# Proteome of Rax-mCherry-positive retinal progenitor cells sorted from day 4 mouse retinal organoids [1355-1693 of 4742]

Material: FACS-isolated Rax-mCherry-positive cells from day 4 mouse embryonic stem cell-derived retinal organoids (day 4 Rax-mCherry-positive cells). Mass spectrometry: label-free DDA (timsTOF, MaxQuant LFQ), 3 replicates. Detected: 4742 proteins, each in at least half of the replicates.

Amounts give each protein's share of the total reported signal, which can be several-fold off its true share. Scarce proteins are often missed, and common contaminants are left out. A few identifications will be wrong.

Rank	Gene	Description	Abundance (ppm)
1355	Aarsd1	Alanyl-tRNA editing protein Aarsd1	100
1356	Rrp7a	Ribosomal RNA-processing protein 7 homolog A	100
1357	Rrs1	Ribosome biogenesis regulatory protein homolog	100
1358	Mre11	Double-strand break repair protein MRE11	100
1359	Aurkb	Aurora kinase B	100
1360	Ap2m1	AP-2 complex subunit mu	100
1361	Trim24	Transcription intermediary factor 1-alpha	100
1362	Rab6a/Rab6b	Ras-related protein Rab-6A	100
1363	Gar1	H/ACA ribonucleoprotein complex subunit 1	100
1364	Swi5	DNA repair protein SWI5 homolog	100
1365	Ociad1	OCIA domain-containing protein 1	100
1366	Taf15	TAF15 RNA polymerase II, TATA box binding protein (TBP)-associated factor	100
1367	Asph	Aspartyl/asparaginyl beta-hydroxylase	100
1368	Emg1	Ribosomal RNA small subunit methyltransferase NEP1	100
1369	Cops7a	COP9 signalosome complex subunit 7a	100
1370	Dhx30	ATP-dependent RNA helicase DHX30	100
1371	Copg2	Coatomer subunit gamma-2	100
1372	Rnf114	E3 ubiquitin-protein ligase RNF114	100
1373	Cpsf7	Cleavage and polyadenylation specificity factor subunit 7	100
1374	Sod2	Superoxide dismutase [Mn], mitochondrial	100
1375	Tom1	Target of Myb1 membrane trafficking protein	100
1376	Lig3	DNA ligase 3	100
1377	Rprd1a	Regulation of nuclear pre-mRNA domain-containing protein 1A	100
1378	Iqgap2	Ras GTPase-activating-like protein IQGAP2	100
1379	Gtf2b	Transcription initiation factor IIB	100
1380	Otud4	OTU domain-containing protein 4	100
1381	Spr	Sepiapterin reductase	100
1382	Erp44	Endoplasmic reticulum resident protein 44	100
1383	Mex3a	Mex3 RNA binding family member A	100
1384	Ddx50	ATP-dependent RNA helicase DDX50	99
1385	Ubr7	Putative E3 ubiquitin-protein ligase UBR7	99
1386	Snx6	Sorting nexin-6	99
1387	Sec24c	SEC24 homolog C, COPII coat complex component	99
1388	Cfl2	Cofilin-2	99
1389	Smad4	Mothers against decapentaplegic homolog 4	99
1390	Imp4	U3 small nucleolar ribonucleoprotein protein IMP4	99
1391	Zbtb16	Zinc finger and BTB domain containing 16	98
1392	Clint1	Clathrin interactor 1	98
1393	Dicer1	Endoribonuclease Dicer	98
1394	Wdr76	WD repeat-containing protein 76	98
1395	Sumo2	Small ubiquitin-related modifier 2	98
1396	Imp3	U3 small nucleolar ribonucleoprotein protein IMP3	98
1397	Kifc1	Kinesin-like protein KIFC1	98
1398	Q1RMK2		98
1399	Nit2	Omega-amidase NIT2	98
1400	Tfg	TFG protein	98
1401	Prkci	Protein kinase C iota type	98
1402	Kif22	Kinesin-like protein KIF22	98
1403	Bin1	Myc box-dependent-interacting protein 1	98
1404	Pak1	Serine/threonine-protein kinase PAK 1	98
1405	Senp3	Sentrin-specific protease 3	98
1406	Ppm1b	Protein phosphatase 1B	97
1407	Pmvk	Phosphomevalonate kinase	97
1408	Lman2	Vesicular integral-membrane protein VIP36	97
1409	Aamp	Angio-associated migratory cell protein	97
1410	Mmut	Methylmalonyl-CoA mutase, mitochondrial	97
1411	Phpt1	14 kDa phosphohistidine phosphatase	97
1412	Pqbp1	Polyglutamine-binding protein 1	96
1413	Dnm2	Dynamin-2	96
1414	Ap1m1	AP-1 complex subunit mu-1	96
1415	Fnta	Protein farnesyltransferase/geranylgeranyltransferase type-1 subunit alpha	95
1416	Emb	Embigin	95
1417	Rpp30	Ribonuclease P protein subunit p30	95
1418	Npm3	Nucleoplasmin-3	95
1419	Crk	Adapter molecule crk	95
1420	Sec22b	Vesicle-trafficking protein SEC22b	95
1421	Nckap1	Nck-associated protein 1	95
1422	Exosc4	Exosome complex component RRP41	95
1423	Dlg1	Disks large homolog 1	95
1424	Pck2	Phosphoenolpyruvate carboxykinase [GTP], mitochondrial	95
1425	Ube3a	Ubiquitin-protein ligase E3A	95
1426	Mtcl1	Microtubule cross-linking factor 1	95
1427	Dck	Deoxycytidine kinase	95
1428	Rbm17	Splicing factor 45	94
1429	Melk	Maternal embryonic leucine zipper kinase	94
1430	Srsf1	Serine/arginine-rich splicing factor 1	94
1431	Snx27	Sorting nexin-27	94
1432	Nav1	Neuron navigator 1	94
1433	Nup35	Nucleoporin NUP35	94
1434	Amt	Aminomethyltransferase, mitochondrial	94
1435	Pgm2	Phosphopentomutase	94
1436	Pycr2	Pyrroline-5-carboxylate reductase 2	94
1437	Pxdn	Peroxidasin homolog	94
1438	Adnp	Activity-dependent neuroprotector homeobox protein	93
1439	Ddx47	Probable ATP-dependent RNA helicase DDX47	93
1440	Scp2	Sterol carrier protein 2	93
1441	Gga2	ADP-ribosylation factor-binding protein GGA2	93
1442	Mapre2	Microtubule-associated protein RP/EB family member 2	93
1443	Ebna1bp2	Probable rRNA-processing protein EBP2	93
1444	Scfd1	Sec1 family domain-containing protein 1	93
1445	Ehmt1	Histone-lysine N-methyltransferase EHMT1	93
1446	Trnt1	CCA tRNA nucleotidyltransferase 1, mitochondrial	92
1447	Cpne3	Copine-3	92
1448	Dock7	Dedicator of cytokinesis protein 7	92
1449	Rsu1	Ras suppressor protein 1	92
1450	Ndufb9	NADH dehydrogenase [ubiquinone] 1 beta subcomplex subunit 9	92
1451	Flii	Protein flightless-1 homolog	92
1452	Arpc3	Actin-related protein 2/3 complex subunit 3	92
1453	Coro1b	Coronin-1B	92
1454	Myh9	Myosin-9	92
1455	Mcts2	Malignant T-cell-amplified sequence 2	91
1456	Prps2	Ribose-phosphate pyrophosphokinase 2	91
1457	Aaas	Aladin	91
1458	Dnajb1	DnaJ homolog subfamily B member 1	91
1459	Tiprl	TIP41-like protein	91
1460	Gls	Glutaminase kidney isoform, mitochondrial	91
1461	Slc25a11	Mitochondrial 2-oxoglutarate/malate carrier protein	91
1462	Ddx52	Probable ATP-dependent RNA helicase DDX52	91
1463	Emd	Emerin	91
1464	Adrm1	Proteasomal ubiquitin receptor ADRM1	91
1465	Nup85	Nuclear pore complex protein Nup85	91
1466	Dhx29	ATP-dependent RNA helicase DHX29	90
1467	Naxd	ATP-dependent (S)-NAD(P)H-hydrate dehydratase	90
1468	Snx2	Sorting nexin-2	90
1469	Ubxn7	UBX domain-containing protein 7	90
1470	Atad1	Outer mitochondrial transmembrane helix translocase	90
1471	Ccdc47	PAT complex subunit CCDC47	90
1472	Parn	Poly(A)-specific ribonuclease PARN	90
1473	Irf2bp1	Interferon regulatory factor 2-binding protein 1	90
1474	Zc3h14	Zinc finger CCCH domain-containing protein 14	90
1475	Pdcl3	Phosducin-like protein 3	89
1476	Nedd4l	E3 ubiquitin-protein ligase NEDD4-like	89
1477	Twf2	Twinfilin-2	89
1478	Rbm4	RNA-binding protein 4	89
1479	Dtymk	Thymidylate kinase	89
1480	Thoc5	THO complex subunit 5 homolog	89
1481	Pop1	Processing of precursor 1, ribonuclease P/MRP family, (S. cerevisiae)	89
1482	Prpsap1	Phosphoribosyl pyrophosphate synthase-associated protein 1	89
1483	Ubfd1	Ubiquitin domain-containing protein UBFD1	89
1484	Sucla2	Succinate--CoA ligase [ADP-forming] subunit beta, mitochondrial	88
1485	Nol10	Nucleolar protein 10	88
1486	Top2b	DNA topoisomerase 2-beta	88
1487	Zc3h11a	Zinc finger CCCH domain-containing protein 11A	88
1488	Arpc1b	Actin-related protein 2/3 complex subunit 1B	88
1489	Znf219	Zinc finger protein 219	87
1490	Qprt	Nicotinate-nucleotide pyrophosphorylase [carboxylating]	87
1491	Fam136a	Protein FAM136A	87
1492	Atp5mg	ATP synthase F(0) complex subunit g, mitochondrial	87
1493	Coro7	Coronin-7	87
1494	Znf516	Zinc finger protein 516	87
1495	Cpt2	Carnitine O-palmitoyltransferase 2, mitochondrial	87
1496	Thumpd3	tRNA (guanine(6)-N(2))-methyltransferase THUMP3	87
1497	Alad	Delta-aminolevulinic acid dehydratase	86
1498	Psmg1	Proteasome assembly chaperone 1	86
1499	Cul4a	Cullin-4A	86
1500	Mdc1	Mediator of DNA damage checkpoint protein 1	86
1501	Rbm10	RNA-binding protein 10	86
1502	Yap1	Transcriptional coactivator YAP1	85
1503	Chchd2	Coiled-coil-helix-coiled-coil-helix domain-containing protein 2	85
1504	Ppp4r3a	Serine/threonine-protein phosphatase 4 regulatory subunit 3A	85
1505	Psmd9	26S proteasome non-ATPase regulatory subunit 9	85
1506	Mrfap1	MORF4 family-associated protein 1	85
1507	Mix23	Protein MIX23	85
1508	Dcaf7	DDB1- and CUL4-associated factor 7	85
1509	Chtop	Chromatin target of PRMT1 protein	85
1510	Cwc27	Spliceosome-associated protein CWC27 homolog	85
1511	Znf280c	Zinc finger protein 280C	84
1512	Mtx2	Metaxin-2	84
1513	Nup188	Nucleoporin NUP188	84
1514	Memo1	Protein MEMO1	84
1515	Adi1	Acireductone dioxygenase	84
1516	Tcerg1	Transcription elongation regulator 1	84
1517	Sbds	Ribosome maturation protein SBDS	84
1518	Arih1	E3 ubiquitin-protein ligase ARIH1	84
1519	Rnpep	Aminopeptidase B	84
1520	Ndufa9	NADH dehydrogenase [ubiquinone] 1 alpha subcomplex subunit 9, mitochondrial	84
1521	Herc4	Probable E3 ubiquitin-protein ligase HERC4	83
1522	Abcf1	ATP-binding cassette sub-family F member 1	83
1523	Vapb	Vesicle-associated membrane protein-associated protein B	83
1524	Acsl4	Long-chain-fatty-acid--CoA ligase 4	83
1525	Igbp1	Immunoglobulin-binding protein 1	83
1526	Zpr1	Zinc finger protein ZPR1	83
1527	Rad51	DNA repair protein RAD51 homolog 1	83
1528	Uqcr10	Cytochrome b-c1 complex subunit 9	83
1529	Acads	Short-chain specific acyl-CoA dehydrogenase, mitochondrial	83
1530	Csk	Tyrosine-protein kinase CSK	83
1531	Ndufv2	NADH dehydrogenase [ubiquinone] flavoprotein 2, mitochondrial	83
1532	Champ1	Chromosome alignment-maintaining phosphoprotein 1	83
1533	Ddx41	Probable ATP-dependent RNA helicase DDX41	83
1534	Chchd3	MICOS complex subunit Mic19	82
1535	Epb41l5	Band 4.1-like protein 5	82
1536	Rab18	Ras-related protein Rab-18	82
1537	Zc3h15	Zinc finger CCCH domain-containing protein 15	82
1538	Man2b1	Lysosomal alpha-mannosidase	82
1539	Ppme1	Protein phosphatase methylesterase 1	82
1540	Gmfb	Glia maturation factor beta	82
1541	Bccip	BRCA2 and CDKN1A-interacting protein	82
1542	Polr2e	DNA-directed RNA polymerases I, II, and III subunit RPABC1	82
1543	Chmp4b	Charged multivesicular body protein 4b	81
1544	Spats2	Spermatogenesis-associated serine-rich protein 2	81
1545	Yme1l1	ATP-dependent zinc metalloprotease YME1L1	81
1546	Rbm6	RNA binding motif protein 6	81
1547	Wtap	Pre-mRNA-splicing regulator WTAP	81
1548	Cdc123	Translation initiation factor eIF2 assembly protein	81
1549	Faf1	FAS-associated factor 1	81
1550	Hmbs	Porphobilinogen deaminase	81
1551	Gnas	Guanine nucleotide-binding protein G(s) subunit alpha isoforms short	81
1552	Uqcrb	Cytochrome b-c1 complex subunit 7	81
1553	Ogdhl	2-oxoglutarate dehydrogenase-like, mitochondrial	80
1554	Krr1	KRR1 small subunit processome component homolog	80
1555	Trim33	E3 ubiquitin-protein ligase TRIM33	80
1556	Tmed7	Transmembrane emp24 domain-containing protein 7	80
1557	Nisch	Nischarin	80
1558	Ndufs3	NADH dehydrogenase [ubiquinone] iron-sulfur protein 3, mitochondrial	80
1559	Asf1a	Histone chaperone ASF1A	80
1560	Nol11	Nucleolar protein 11	80
1561	Prim2	DNA primase large subunit	79
1562	Ptpn23	Tyrosine-protein phosphatase non-receptor type 23	79
1563	Suz12	Polycomb protein Suz12	79
1564	Rpf1	Ribosome production factor 1	79
1565	Mad1l1	Mitotic spindle assembly checkpoint protein MAD1	79
1566	Tle1	Transducin-like enhancer protein 1	79
1567	Gstm1	Glutathione S-transferase Mu 1	79
1568	Polr2g	DNA-directed RNA polymerase II subunit RPB7	79
1569	Poglut2	Protein O-glucosyltransferase 2	79
1570	Smarcal1	SWI/SNF-related matrix-associated actin-dependent regulator of chromatin subfamily A-like protein 1	78
1571	Polr1d	DNA-directed RNA polymerases I and III subunit RPAC2	78
1572	Naa25	N-alpha-acetyltransferase 25, NatB auxiliary subunit	78
1573	Gabpa	GA-binding protein alpha chain	78
1574	Ank2	Ankyrin-2	78
1575	Msto1	Protein misato homolog 1	78
1576	Akr7a2	Aflatoxin B1 aldehyde reductase member 2	78
1577	Ddi2	Protein DDI1 homolog 2	78
1578	Pou2f1	POU domain, class 2, transcription factor 1	78
1579	Csnk1a1	Casein kinase I isoform alpha	78
1580	Arl2	ADP-ribosylation factor-like protein 2	77
1581	Tra2b	Transformer-2 protein homolog beta	77
1582	Dhodh	Dihydroorotate dehydrogenase (quinone), mitochondrial	77
1583	Twf1	Twinfilin-1	77
1584	Ssr1	Translocon-associated protein subunit alpha	77
1585	Cks1b	Cyclin-dependent kinases regulatory subunit 1	77
1586	Bcat2	Branched-chain-amino-acid aminotransferase, mitochondrial	77
1587	Tex10	Testis-expressed protein 10	77
1588	Pask	PAS domain-containing serine/threonine-protein kinase	77
1589	Smarcd2	SWI/SNF-related matrix-associated actin-dependent regulator of chromatin subfamily D member 2	77
1590	Polr2d	DNA-directed RNA polymerase II subunit RPB4	76
1591	Fads2	Acyl-CoA 6-desaturase	76
1592	Snx3	Sorting nexin-3	76
1593	Dbnl	Drebrin-like protein	76
1594	Zw10	Centromere/kinetochore protein zw10 homolog	76
1595	Polr2i	DNA-directed RNA polymerase II subunit RPB9	76
1596	Pea15	Astrocytic phosphoprotein PEA-15	76
1597	Aldoc	Fructose-bisphosphate aldolase C	76
1598	Isy1	Pre-mRNA-splicing factor ISY1 homolog	76
1599	Ctsz	Cathepsin Z	76
1600	Prkaca	cAMP-dependent protein kinase catalytic subunit alpha	75
1601	Orc4	Origin recognition complex subunit 4	75
1602	Ccdc124	Coiled-coil domain-containing protein 124	75
1603	Nmt2	Glycylpeptide N-tetradecanoyltransferase 2	75
1604	Snrnp70	U1 small nuclear ribonucleoprotein 70 kDa	75
1605	Cdca8	Borealin	75
1606	Maob	Amine oxidase [flavin-containing] B	75
1607	Gfpt1	Glutamine--fructose-6-phosphate aminotransferase [isomerizing] 1	75
1608	Lgals1	Galectin-1	75
1609	Arfgap1	ADP-ribosylation factor GTPase-activating protein 1	75
1610	Ilkap	Integrin-linked kinase-associated serine/threonine phosphatase 2C	75
1611	Tut4	Terminal uridylyltransferase 4	75
1612	Frg1	Protein FRG1	75
1613	Cbfb	Core-binding factor subunit beta	75
1614	Poldip2	Polymerase delta-interacting protein 2	75
1615	Prepl	Prolyl endopeptidase-like	74
1616	Mrpl39	Large ribosomal subunit protein mL39	74
1617	Tma16	Translation machinery-associated protein 16	74
1618	Arhgap35	Rho GTPase-activating protein 35	74
1619	Gtf2f2	General transcription factor IIF subunit 2	74
1620	Ankfy1	Rabankyrin-5	74
1621	Soat1	Sterol O-acyltransferase 1	74
1622	Ints3	Integrator complex subunit 3	74
1623	Ctc1	CST complex subunit CTC1	74
1624	Ssu72	RNA polymerase II subunit A C-terminal domain phosphatase SSU72	74
1625	Nherf1	Na(+)/H(+) exchange regulatory cofactor NHE-RF1	74
1626	Cherp	Calcium homeostasis endoplasmic reticulum protein	74
1627	Cap2	Adenylyl cyclase-associated protein 2	74
1628	Cdc34	Ubiquitin-conjugating enzyme E2 R1	73
1629	Lancl2	LanC-like protein 2	73
1630	Crebbp	Histone lysine acetyltransferase CREBBP	73
1631	Terf2ip	Telomeric repeat-binding factor 2-interacting protein 1	73
1632	Isg20l2	Interferon-stimulated 20 kDa exonuclease-like 2	73
1633	Smarca4	SWI/SNF-related matrix-associated actin-dependent regulator of chromatin subfamily A member 4	73
1634	Stub1	E3 ubiquitin-protein ligase CHIP	73
1635	Ckb	Creatine kinase B-type	73
1636	Pafah1b3	Platelet-activating factor acetylhydrolase IB subunit alpha1	73
1637	Edc3	Enhancer of mRNA-decapping protein 3	73
1638	Pipox	Peroxisomal sarcosine oxidase	72
1639	Prim1	DNA primase small subunit	72
1640	Mccc2	Methylcrotonoyl-CoA carboxylase beta chain, mitochondrial	72
1641	Camk2g	Calcium/calmodulin-dependent protein kinase type II subunit gamma	72
1642	Eed	Polycomb protein EED	72
1643	Add1	Alpha-adducin	72
1644	Riox2	Ribosomal oxygenase 2	72
1645	Eml1	Echinoderm microtubule-associated protein-like 1	72
1646	Unc119b	Protein unc-119 homolog B	72
1647	Ankrd28	Serine/threonine-protein phosphatase 6 regulatory ankyrin repeat subunit A	72
1648	Smndc1	Survival of motor neuron-related-splicing factor 30	71
1649	Cisd1	CDGSH iron-sulfur domain-containing protein 1	71
1650	Chmp5	Charged multivesicular body protein 5	71
1651	Fam50a	Protein FAM50A	71
1652	Ndufb10	NADH dehydrogenase [ubiquinone] 1 beta subcomplex subunit 10	71
1653	Iah1	Isoamyl acetate-hydrolyzing esterase 1 homolog	71
1654	Ptk2	Focal adhesion kinase 1	71
1655	Glrx5	Glutaredoxin-related protein 5, mitochondrial	71
1656	Pycr3	Pyrroline-5-carboxylate reductase 3	71
1657	Gins4	DNA replication complex GINS protein SLD5	71
1658	Msmo1	Methylsterol monooxygenase 1	71
1659	Stk24	Serine/threonine-protein kinase 24	71
1660	Rpusd2	Pseudouridylate synthase RPUSD2	70
1661	Cfdp1	Craniofacial development protein 1	70
1662	Clpx	ATP-dependent clpX-like chaperone, mitochondrial	70
1663	Cryz	Quinone oxidoreductase	70
1664	Plcg2	1-phosphatidylinositol 4,5-bisphosphate phosphodiesterase gamma-2	70
1665	Tacc3	Transforming acidic coiled-coil-containing protein 3	70
1666	Gnpda1	Glucosamine-6-phosphate deaminase 1	70
1667	Trmt1	tRNA (guanine(26)-N(2))-dimethyltransferase	70
1668	Mrpl12	Large ribosomal subunit protein bL12m	70
1669	Gsto1	Glutathione S-transferase omega-1	70
1670	Bckdhb	2-oxoisovalerate dehydrogenase subunit beta, mitochondrial	70
1671	Akr1e2	1,5-anhydro-D-fructose reductase	69
1672	Cyrib	CYFIP-related Rac1 interactor B	69
1673	Acadm	Medium-chain specific acyl-CoA dehydrogenase, mitochondrial	69
1674	Usp28	Ubiquitin carboxyl-terminal hydrolase 28	69
1675	Pcca	Propionyl-CoA carboxylase alpha chain, mitochondrial	69
1676	Znrd2	Protein ZNRD2	69
1677	Spc24	Kinetochore protein Spc24	69
1678	Edf1	Endothelial differentiation-related factor 1	69
1679	Nrdc	Nardilysin	69
1680	Nbas	Neuroblastoma amplified sequence	69
1681	Nt5c3b	7-methylguanosine phosphate-specific 5'-nucleotidase	69
1682	Ccdc25	Coiled-coil domain-containing protein 25	68
1683	Sinhcaf	SIN3-HDAC complex-associated factor	68
1684	Nudt2	Bis(5'-nucleosyl)-tetraphosphatase [asymmetrical]	68
1685	Timm23	Mitochondrial import inner membrane translocase subunit Tim23	68
1686	Atp6v1e1	V-type proton ATPase subunit E 1	68
1687	Scd2	Stearoyl-CoA desaturase 2	68
1688	Ufd1	Ubiquitin recognition factor in ER-associated degradation protein 1	68
1689	Sdcbp	Syntenin-1	68
1690	Dnajc10	DnaJ homolog subfamily C member 10	68
1691	Hprt1	Hypoxanthine-guanine phosphoribosyltransferase	68
1692	Pcmt1	Protein-L-isoaspartate(D-aspartate) O-methyltransferase	68
1693	Sfr1	Swi5-dependent recombination DNA repair protein 1 homolog	68